Felis catus ITIH2, Inter-alpha-trypsin inhibitor heavy chain 2

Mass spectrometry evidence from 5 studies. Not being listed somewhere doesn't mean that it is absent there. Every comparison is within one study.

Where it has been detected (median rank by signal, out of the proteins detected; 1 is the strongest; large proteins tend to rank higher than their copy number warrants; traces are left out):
blood serum | rank 21 of 860 (2 studies, 16 to 26)
renal medulla | rank 160 of 2400 (1 study)
connective tissue | rank 360 of 1800 (1 study)
renal cortex | rank 520 of 2600 (1 study)
heart | rank 290 of 530 (1 study)
skeletal muscle | rank 1400 of 2100 (1 study)